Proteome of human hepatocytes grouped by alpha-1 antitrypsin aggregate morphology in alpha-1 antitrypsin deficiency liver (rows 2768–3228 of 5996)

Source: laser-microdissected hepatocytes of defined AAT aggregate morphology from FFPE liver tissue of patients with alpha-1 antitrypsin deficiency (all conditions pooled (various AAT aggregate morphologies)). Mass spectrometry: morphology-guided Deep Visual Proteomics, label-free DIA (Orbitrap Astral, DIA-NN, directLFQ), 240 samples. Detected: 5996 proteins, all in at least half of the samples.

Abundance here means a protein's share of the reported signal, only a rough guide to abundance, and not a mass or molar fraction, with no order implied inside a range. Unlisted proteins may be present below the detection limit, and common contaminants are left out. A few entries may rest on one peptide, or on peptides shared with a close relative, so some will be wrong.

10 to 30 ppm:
Gene	Protein
AAMDC	Mth938 domain-containing protein
ABHD12	Lysophosphatidylserine lipase ABHD12
ABHD2	Monoacylglycerol lipase ABHD2
ABLIM1	Actin-binding LIM protein 1
ACSS1	Acetyl-coenzyme A synthetase 2-like, mitochondrial
ACTA1	Actin, alpha skeletal muscle
ACY3	N-acyl-aromatic-L-amino acid amidohydrolase (carboxylate-forming)
ADD1	Alpha-adducin
ADRM1	Proteasomal ubiquitin receptor ADRM1
AGA	N(4)-(beta-N-acetylglucosaminyl)-L-asparaginase
AGFG2	Arf-GAP domain and FG repeat-containing protein 2
AGO2	Protein argonaute-2
AGPAT1	1-acyl-sn-glycerol-3-phosphate acyltransferase alpha
AGPAT5	1-acyl-sn-glycerol-3-phosphate acyltransferase epsilon
AHCYL1	S-adenosylhomocysteine hydrolase-like protein 1
AIP	AH receptor-interacting protein
AKAP13	A-kinase anchor protein 13
AKAP9	A-kinase anchor protein 9
ALAS1	5-aminolevulinate synthase, non-specific, mitochondrial
ALDH1A2	Retinal dehydrogenase 2
ALG3	Dol-P-Man:Man(5)GlcNAc(2)-PP-Dol alpha-1,3-mannosyltransferase
ALKBH7	Alpha-ketoglutarate-dependent dioxygenase alkB homolog 7, mitochondrial
ALYREF	THO complex subunit 4
AMFR	E3 ubiquitin-protein ligase AMFR
ANP32E	Acidic leucine-rich nuclear phosphoprotein 32 family member E
AP1S1	AP-1 complex subunit sigma-1A
APOL3	Apolipoprotein L3
APPL2	DCC-interacting protein 13-beta
AQP9	Aquaporin-9
AQR	RNA helicase aquarius
ARAP1	Arf-GAP with Rho-GAP domain, ANK repeat and PH domain-containing protein 1
ARFIP1	Arfaptin-1
ARGLU1	Arginine and glutamate-rich protein 1
ARHGEF16	Rho guanine nucleotide exchange factor 16
ARL2	ADP-ribosylation factor-like protein 2
ARMC8	Armadillo repeat-containing protein 8
ATP6AP1	V-type proton ATPase subunit S1
B4GALT1	Beta-1,4-galactosyltransferase 1
BIRC6	Dual E2 ubiquitin-conjugating enzyme/E3 ubiquitin-protein ligase BIRC6
BNIP1	Vesicle transport protein SEC20
BOK	Bcl-2-related ovarian killer protein
BOP1	Ribosome biogenesis protein BOP1
BPGM	Bisphosphoglycerate mutase
BTF3	Transcription factor BTF3
C17orf75	Protein Njmu-R1
CACNA2D1	Voltage-dependent calcium channel subunit alpha-2/delta-1
CAMSAP3	Calmodulin-regulated spectrin-associated protein 3
CAPN5	Calpain-5
CAPN7	Calpain-7
CAPNS2	Calpain small subunit 2
CARM1	Histone-arginine methyltransferase CARM1
CASP6	Caspase-6
CASP7	Caspase-7
CBX3	Chromobox protein homolog 3
CCAR1	Cell division cycle and apoptosis regulator protein 1
CCDC51	Mitochondrial potassium channel
CDA	Cytidine deaminase
CDC34	Ubiquitin-conjugating enzyme E2 R1
CDK5	Cyclin-dependent kinase 5
CERT1	Ceramide transfer protein
CHERP	Calcium homeostasis endoplasmic reticulum protein
CHI3L1	Chitinase-3-like protein 1
CHMP2A	Charged multivesicular body protein 2a
CIDEB	Lipid transferase CIDEB
CKB	Creatine kinase B-type
CLASP1	CLIP-associating protein 1
CLEC3B	Tetranectin
CLEC4M	C-type lectin domain family 4 member M
CLGN	Calmegin
CMTM6	CKLF-like MARVEL transmembrane domain-containing protein 6
CNTN1	Contactin-1
COA6	Cytochrome c oxidase assembly factor 6 homolog
COG1	Conserved oligomeric Golgi complex subunit 1
COG2	Conserved oligomeric Golgi complex subunit 2
COG3	Conserved oligomeric Golgi complex subunit 3
COG5	Conserved oligomeric Golgi complex subunit 5
COG6	Conserved oligomeric Golgi complex subunit 6
COPS5	COP9 signalosome complex subunit 5
COQ10B	Coenzyme Q-binding protein COQ10 homolog B, mitochondrial
COQ3	Ubiquinone biosynthesis O-methyltransferase, mitochondrial
CORO1C	Coronin-1C
CORO7	Coronin-7
CPEB4	Cytoplasmic polyadenylation element-binding protein 4
CRADD	Death domain-containing protein CRADD
CREG1	Protein CREG1
CSNK2A2	Casein kinase II subunit alpha'
CTNNBL1	Beta-catenin-like protein 1
CXorf38	Uncharacterized protein CXorf38
CYP2C18	Cytochrome P450 2C18
CYP7B1	Cytochrome P450 7B1
DAP	Death-associated protein 1
DCTD	Deoxycytidylate deaminase
DCTN4	Dynactin subunit 4
DCUN1D1	DCN1-like protein 1
DDC	Aromatic-L-amino-acid decarboxylase
DDX3Y	ATP-dependent RNA helicase DDX3Y
DDX54	ATP-dependent RNA helicase DDX54
DDX56	Probable ATP-dependent RNA helicase DDX56
DENND4C	DENN domain-containing protein 4C
DEPTOR	DEP domain-containing mTOR-interacting protein
DFFA	DNA fragmentation factor subunit alpha
DIS3L2	DIS3-like exonuclease 2
DMTN	Dematin
DNAJB12	DnaJ homolog subfamily B member 12
DNAJC1	DnaJ homolog subfamily C member 1
DST	Dystonin
DYNC1LI1	Cytoplasmic dynein 1 light intermediate chain 1
ECSIT	Evolutionarily conserved signaling intermediate in Toll pathway, mitochondrial
EGFL7	Epidermal growth factor-like protein 7
EIF1AY/EIF1AX	Eukaryotic translation initiation factor 1A, Y-chromosomal
EIF3M	Eukaryotic translation initiation factor 3 subunit M
ELAC2	Zinc phosphodiesterase ELAC protein 2
ELMO1	Engulfment and cell motility protein 1
ENO2	Gamma-enolase
EPDR1	Mammalian ependymin-related protein 1
EPS8	Epidermal growth factor receptor kinase substrate 8
ERBIN	Erbin
ERLEC1	Endoplasmic reticulum lectin 1
EXOC5	Exocyst complex component 5
EXOC6	Exocyst complex component 6
EXOSC6	Exosome complex component MTR3
F2	Prothrombin
F5	Coagulation factor V
FAAH	Fatty-acid amide hydrolase 1
FABP3	Fatty acid-binding protein, heart
FAF1	FAS-associated factor 1
FAM114A2	Protein FAM114A2
FAM169A	Soluble lamin-associated protein of 75 kDa
FAM8A1	Protein FAM8A1
FARP2	FERM, ARHGEF and pleckstrin domain-containing protein 2
FASTKD2	FAST kinase domain-containing protein 2, mitochondrial
FAU	Ubiquitin-like FUBI-ribosomal protein eS30 fusion protein
FBXO7	F-box only protein 7
FDFT1	Squalene synthase
FHIT	Bis(5'-adenosyl)-triphosphatase
FIP1L1	Pre-mRNA 3'-end-processing factor FIP1
FIS1	Mitochondrial fission 1 protein
FKBP15	FK506-binding protein 15
FKBP9	Peptidyl-prolyl cis-trans isomerase FKBP9
FN3KRP	Ketosamine-3-kinase
FTSJ3	pre-rRNA 2'-O-ribose RNA methyltransferase FTSJ3
G3BP2	Ras GTPase-activating protein-binding protein 2
GAR1	H/ACA ribonucleoprotein complex subunit 1
GATB	Glutamyl-tRNA(Gln) amidotransferase subunit B, mitochondrial
GBA2	Non-lysosomal glucosylceramidase
GET4	Golgi to ER traffic protein 4 homolog
GIT2	ARF GTPase-activating protein GIT2
GLYR1	Cytokine-like nuclear factor N-PAC
GOLM2	Protein GOLM2
GOLPH3	Golgi phosphoprotein 3
GOLT1B	Vesicle transport protein GOT1B
GOPC	Golgi-associated PDZ and coiled-coil motif-containing protein
GOSR2	Golgi SNAP receptor complex member 2
GPX4	Phospholipid hydroperoxide glutathione peroxidase GPX4
GRAMD4	GRAM domain-containing protein 4
GRB14	Growth factor receptor-bound protein 14
GSDMA	Gasdermin-A
GSTM3	Glutathione S-transferase Mu 3
GSTT2/GSTT2B	Glutathione S-transferase theta-2
GUK1	Guanylate kinase
GYG2	Glycogenin-2
HARS2	Histidine--tRNA ligase, mitochondrial
HAX1	HCLS1-associated protein X-1
HBS1L	HBS1-like protein
HERC4	Probable E3 ubiquitin-protein ligase HERC4
HNF4A	Hepatocyte nuclear factor 4-alpha
HNRNPUL1	Heterogeneous nuclear ribonucleoprotein U-like protein 1
HSD3B7	3 beta-hydroxysteroid dehydrogenase type 7
HSPA13	Heat shock 70 kDa protein 13
HSPBP1	Hsp70-binding protein 1
IFIT2	Interferon-induced protein with tetratricopeptide repeats 2
IFIT3	Interferon-induced protein with tetratricopeptide repeats 3
IFIT5	Interferon-induced protein with tetratricopeptide repeats 5
IGHG4	Immunoglobulin heavy constant gamma 4
IGKV1-5	Immunoglobulin kappa variable 1-5
IGKV2-28/IGKV2D-28	Immunoglobulin kappa variable 2-28
IGLV3-25	Immunoglobulin lambda variable 3-25
ISYNA1	Inositol-3-phosphate synthase 1
ITCH	E3 ubiquitin-protein ligase Itchy homolog
ITGB2	Integrin beta-2
ITGB5	Integrin beta-5
ITIH3	Inter-alpha-trypsin inhibitor heavy chain H3
IWS1	Protein IWS1 homolog
KRAS	GTPase KRas
KYAT1	Kynurenine--oxoglutarate transaminase 1
LAMA2	Laminin subunit alpha-2
LAMTOR4	Ragulator complex protein LAMTOR4
LANCL2	LanC-like protein 2
LAS1L	Ribosomal biogenesis protein LAS1L
LCLAT1	Lysocardiolipin acyltransferase 1
LCN2	Neutrophil gelatinase-associated lipocalin
LMAN2L	VIP36-like protein
LNPEP	Leucyl-cystinyl aminopeptidase
LPA	Apolipoprotein(a)
LRRFIP2	Leucine-rich repeat flightless-interacting protein 2
LSG1	Large subunit GTPase 1 homolog
LSM4	U6 snRNA-associated Sm-like protein LSm4
LYPLA2	Acyl-protein thioesterase 2
LYRM4	LYR motif-containing protein 4
LZIC	Protein LZIC
MAP2K2	Dual specificity mitogen-activated protein kinase kinase 2
MAPRE1	Microtubule-associated protein RP/EB family member 1
MBOAT7	Membrane-bound acylglycerophosphatidylinositol O-acyltransferase MBOAT7
MCUR1	Mitochondrial calcium uniporter regulator 1
MECP2	Methyl-CpG-binding protein 2
METTL26	Methyltransferase-like 26
MFN1	Mitofusin-1
MGAT2	Alpha-1,6-mannosyl-glycoprotein 2-beta-N-acetylglucosaminyltransferase
MLXIPL	Carbohydrate-responsive element-binding protein
MMP9	Matrix metalloproteinase-9
MOB1B	MOB kinase activator 1B
MOCS3	Adenylyltransferase and sulfurtransferase MOCS3
MRPL3	Large ribosomal subunit protein uL3m
MRPL43	Large ribosomal subunit protein mL43
MRPL50	Large ribosomal subunit protein mL50
MRPS16	Small ribosomal subunit protein bS16m
MRPS35	Small ribosomal subunit protein mS35
MRPS5	Small ribosomal subunit protein uS5m
MRRF	Ribosome-recycling factor, mitochondrial
MT-CO3	Cytochrome c oxidase subunit 3
MT-ND2	NADH-ubiquinone oxidoreductase chain 2
MT-ND6	NADH-ubiquinone oxidoreductase chain 6
MTA2	Metastasis-associated protein MTA2
MTFP1	Mitochondrial fission process protein 1
MTHFD1L	Monofunctional C1-tetrahydrofolate synthase, mitochondrial
MTMR10	Myotubularin-related protein 10
MTPAP	Poly(A) RNA polymerase, mitochondrial
MTX2	Metaxin-2
MYADM	Myeloid-associated differentiation marker
MYCBP	c-Myc-binding protein
MYO1F	Unconventional myosin-If
MYOF	Myoferlin
MYOM1	Myomesin-1
MYORG	Myogenesis-regulating glycosidase
NAE1	NEDD8-activating enzyme E1 regulatory subunit
NAP1L1	Nucleosome assembly protein 1-like 1
NCBP1	Nuclear cap-binding protein subunit 1
NDUFA6	NADH dehydrogenase [ubiquinone] 1 alpha subcomplex subunit 6
NDUFAF5	Arginine-hydroxylase NDUFAF5, mitochondrial
NDUFS4	NADH dehydrogenase [ubiquinone] iron-sulfur protein 4, mitochondrial
NDUFV3	NADH dehydrogenase [ubiquinone] flavoprotein 3, mitochondrial
NEMF	Ribosome quality control complex subunit NEMF
NFKB1	Nuclear factor NF-kappa-B p105 subunit
NFKB2	Nuclear factor NF-kappa-B p100 subunit
NHLRC3	NHL repeat-containing protein 3
NME3	Nucleoside diphosphate kinase 3
NMI	N-myc-interactor
NMRAL1	NmrA-like family domain-containing protein 1
NOC3L	Nucleolar complex protein 3 homolog
NRBP2	Nuclear receptor-binding protein 2
NUCKS1	Nuclear ubiquitous casein and cyclin-dependent kinase substrate 1
NUDT3	Diphosphoinositol polyphosphate phosphohydrolase 1
NUP107	Nuclear pore complex protein Nup107
NUP153	Nuclear pore complex protein Nup153
NUP54	Nucleoporin p54
NUP62	Nuclear pore glycoprotein p62
NUP85	Nuclear pore complex protein Nup85
ODR4	Protein odr-4 homolog
OGN	Mimecan
OGT	UDP-N-acetylglucosamine--peptide N-acetylglucosaminyltransferase 110 kDa subunit
OPTN	Optineurin
ORMDL2	ORM1-like protein 2
OSBPL9	Oxysterol-binding protein-related protein 9
OXNAD1	Oxidoreductase NAD-binding domain-containing protein 1
PAAF1	Proteasomal ATPase-associated factor 1
PACS1	Phosphofurin acidic cluster sorting protein 1
PACSIN3	Protein kinase C and casein kinase substrate in neurons protein 3
PAM16	Mitochondrial import inner membrane translocase subunit TIM16
PAPSS1	Bifunctional 3'-phosphoadenosine 5'-phosphosulfate synthase 1
PARP14	Protein mono-ADP-ribosyltransferase PARP14
PARP4	Protein mono-ADP-ribosyltransferase PARP4
PARS2	Probable proline--tRNA ligase, mitochondrial
PAXX	Protein PAXX
PCM1	Pericentriolar material 1 protein
PCNA	Proliferating cell nuclear antigen
PCSK6	Proprotein convertase subtilisin/kexin type 6
PCTP	Phosphatidylcholine transfer protein
PDK2	[Pyruvate dehydrogenase (acetyl-transferring)] kinase isozyme 2, mitochondrial
PDK4	[Pyruvate dehydrogenase (acetyl-transferring)] kinase isozyme 4, mitochondrial
PDLIM7	PDZ and LIM domain protein 7
PDS5A	Sister chromatid cohesion protein PDS5 homolog A
PFDN2	Prefoldin subunit 2
PGP	Glycerol-3-phosphate phosphatase
PI4K2A	Phosphatidylinositol 4-kinase type 2-alpha
PIGK	GPI-anchor transamidase
PIGR	Polymeric immunoglobulin receptor
PIGS	GPI-anchor transamidase component PIGS
PIK3R1	Phosphatidylinositol 3-kinase regulatory subunit alpha
PIK3R4	Phosphoinositide 3-kinase regulatory subunit 4
PIP4K2A	Phosphatidylinositol 5-phosphate 4-kinase type-2 alpha
PKP3	Plakophilin-3
PLA2G4B	Cytosolic phospholipase A2 beta
PLBD2	Putative phospholipase B-like 2
PLEKHA5	Pleckstrin homology domain-containing family A member 5
PLK2	Serine/threonine-protein kinase PLK2
PNPLA8	Calcium-independent phospholipase A2-gamma
POLR2A	DNA-directed RNA polymerase II subunit RPB1
PPFIA1	Liprin-alpha-1
PPFIBP1	Liprin-beta-1
PPIE	Peptidyl-prolyl cis-trans isomerase E
PPIL3	Peptidyl-prolyl cis-trans isomerase-like 3
PPM1F	Protein phosphatase 1F
PPP1CC	Serine/threonine-protein phosphatase PP1-gamma catalytic subunit
PPP4C	Serine/threonine-protein phosphatase 4 catalytic subunit
PPP6C	Serine/threonine-protein phosphatase 6 catalytic subunit
PPP6R2	Serine/threonine-protein phosphatase 6 regulatory subunit 2
PRKAB1	5'-AMP-activated protein kinase subunit beta-1
PRRC2A	Protein PRRC2A
PSME3	Proteasome activator complex subunit 3
PSME4	Proteasome activator complex subunit 4
PTDSS1	Phosphatidylserine synthase 1
PTEN	Phosphatidylinositol 3,4,5-trisphosphate 3-phosphatase and dual-specificity protein phosphatase PTEN
PTPRC	Receptor-type tyrosine-protein phosphatase C
PTRHD1	Putative peptidyl-tRNA hydrolase PTRHD1
QSOX1	Sulfhydryl oxidase 1
QTRT1	Queuine tRNA-ribosyltransferase catalytic subunit 1
RAB17	Ras-related protein Rab-17
RAB27A	Ras-related protein Rab-27A
RAB3GAP1	Rab3 GTPase-activating protein catalytic subunit
RAB43	Ras-related protein Rab-43
RAB4A	Ras-related protein Rab-4A
RAB9A	Ras-related protein Rab-9A
RABEP1	Rab GTPase-binding effector protein 1
RABEP2	Rab GTPase-binding effector protein 2
RABGGTB	Geranylgeranyl transferase type-2 subunit beta
RABIF	Guanine nucleotide exchange factor MSS4
RALA	Ras-related protein Ral-A
RALGAPA2	Ral GTPase-activating protein subunit alpha-2
RAPH1	Ras-associated and pleckstrin homology domains-containing protein 1
RBBP9	Serine hydrolase RBBP9
RBM12	RNA-binding protein 12
RBM12B	RNA-binding protein 12B
RBM25	RNA-binding protein 25
RBM27	RNA-binding protein 27
RBM47	RNA-binding protein 47
RBP5	Retinol-binding protein 5
RBPMS	RNA-binding protein with multiple splicing
RCC1L	RCC1-like G exchanging factor-like protein
RDH13	Retinol dehydrogenase 13
RDH5	Retinol dehydrogenase 5
RELA	Transcription factor p65
RELCH	RAB11-binding protein RELCH
REXO2	Oligoribonuclease, mitochondrial
RIPK1	Receptor-interacting serine/threonine-protein kinase 1
RNASE2	Non-secretory ribonuclease
RP2	Protein XRP2
RPS6KA1	Ribosomal protein S6 kinase alpha-1
RPTOR	Regulatory-associated protein of mTOR
RRAGA	Ras-related GTP-binding protein A
RTCA	RNA 3'-terminal phosphate cyclase
RXRA	Retinoic acid receptor RXR-alpha
S100A13	Protein S100-A13
SAA4	Serum amyloid A-4 protein
SART1	U4/U6.U5 tri-snRNP-associated protein 1
SBF1	Myotubularin-related protein 5
SCPEP1	Retinoid-inducible serine carboxypeptidase
SDC1	Syndecan-1
SDF4	45 kDa calcium-binding protein
SELENOS	Selenoprotein S
SELENOT	Thioredoxin reductase-like selenoprotein T
SEPTIN10	Septin-10
SEPTIN8	Septin-8
SERPINA12	Serpin A12
SETD3	Actin-histidine N-methyltransferase
SF3A3	Splicing factor 3A subunit 3
SF3B6	Splicing factor 3B subunit 6
SFXN3	Sideroflexin-3
SH3GLB1	Endophilin-B1
SIRT2	NAD-dependent protein deacetylase sirtuin-2
SLAIN2	SLAIN motif-containing protein 2
SLC26A1	Sulfate anion transporter 1
SLC30A7	Zinc transporter 7
SLC33A1	Acetyl-coenzyme A transporter 1
SLC35C1	GDP-fucose transporter 1
SLC3A2	Amino acid transporter heavy chain SLC3A2
SLC43A3	Equilibrative nucleobase transporter 1
SLC8A2	Sodium/calcium exchanger 2
SMARCA2	SWI/SNF-related matrix-associated actin-dependent regulator of chromatin subfamily A member 2
SMS	Spermine synthase
SNRPA	U1 small nuclear ribonucleoprotein A
SNRPGP15/SNRPG	Putative small nuclear ribonucleoprotein G-like protein 15
SNX12	Sorting nexin-12
SRSF10	Serine/arginine-rich splicing factor 10
SRSF9	Serine/arginine-rich splicing factor 9
STAB2	Stabilin-2
STAT6	Signal transducer and activator of transcription 6
STEAP4	Metalloreductase STEAP4
STK38	Serine/threonine-protein kinase 38
STRN3	Striatin-3
STUB1	E3 ubiquitin-protein ligase CHIP
STX18	Syntaxin-18
STX4	Syntaxin-4
STX5	Syntaxin-5
SUMF1	Formylglycine-generating enzyme
SUMO3/SUMO2/SUMO4	Small ubiquitin-related modifier 3
SUPT5H	Transcription elongation factor SPT5
SYNGR2	Synaptogyrin-2
TANC2	Protein TANC2
TAOK3	Serine/threonine-protein kinase TAO3
TAPBP	Tapasin
TBC1D4	TBC1 domain family member 4
TBC1D5	TBC1 domain family member 5
TBCB	Tubulin-folding cofactor B
TBCD	Tubulin-specific chaperone D
TBL3	Transducin beta-like protein 3
TDO2	Tryptophan 2,3-dioxygenase
TES	Testin
TFB1M	Dimethyladenosine transferase 1, mitochondrial
THNSL2	Threonine synthase-like 2
THY1	Thy-1 membrane glycoprotein
TIMM8B	Mitochondrial import inner membrane translocase subunit Tim8 B
TIMMDC1	Complex I assembly factor TIMMDC1, mitochondrial
TMEM177	Transmembrane protein 177
TMEM256	Transmembrane protein 256
TMEM63A	Mechanosensitive cation channel TMEM63A
TMEM63B	Mechanosensitive cation channel TMEM63B
TMOD1	Tropomodulin-1
TMTC3	Protein O-mannosyl-transferase TMTC3
TMX3	Protein disulfide-isomerase TMX3
TRA2A	Transformer-2 protein homolog alpha
TRIM14	Tripartite motif-containing protein 14
TRIM21	E3 ubiquitin-protein ligase TRIM21
TRIM56	E3 ubiquitin-protein ligase TRIM56
TRIOBP	TRIO and F-actin-binding protein
TRIP6	Thyroid receptor-interacting protein 6
TRMT11	tRNA (guanine(10)-N(2))-methyltransferase TRMT11
TRMU	Mitochondrial tRNA-specific 2-thiouridylase 1
TRNT1	CCA tRNA nucleotidyltransferase 1, mitochondrial
TSG101	Tumor susceptibility gene 101 protein
TSNAX	Translin-associated protein X
TSPO	Translocator protein
TTC19	Tetratricopeptide repeat protein 19, mitochondrial
TTPAL	Alpha-tocopherol transfer protein-like
TUBG1	Tubulin gamma-1 chain
TXLNA	Alpha-taxilin
UBA3	NEDD8-activating enzyme E1 catalytic subunit
UBR2	E3 ubiquitin-protein ligase UBR2
USE1	Vesicle transport protein USE1
UTP3	Something about silencing protein 10
VAMP7	Vesicle-associated membrane protein 7
VCPIP1	Deubiquitinating protein VCPIP1
VPS33B	Vacuolar protein sorting-associated protein 33B
VPS45	Vacuolar protein sorting-associated protein 45
WARS2	Tryptophan--tRNA ligase, mitochondrial
WASF2	Actin-binding protein WASF2
WASL	Actin nucleation-promoting factor WASL
WBP2	WW domain-binding protein 2
WDR11	WD repeat-containing protein 11
XPOT	Exportin-T
XRN1	5'-3' exoribonuclease 1
YME1L1	ATP-dependent zinc metalloprotease YME1L1
ZC3H15	Zinc finger CCCH domain-containing protein 15
ZC3H7B	Zinc finger CCCH domain-containing protein 7B
ZFR	Zinc finger RNA-binding protein
ZMPSTE24	CAAX prenyl protease 1 homolog
ZNF207	BUB3-interacting and GLEBS motif-containing protein ZNF207
ZNF326	DBIRD complex subunit ZNF326
ZNF598	E3 ubiquitin-protein ligase ZNF598
ZNF638	Zinc finger protein 638
ZW10	Centromere/kinetochore protein zw10 homolog
ZZEF1	Zinc finger ZZ-type and EF-hand domain-containing protein 1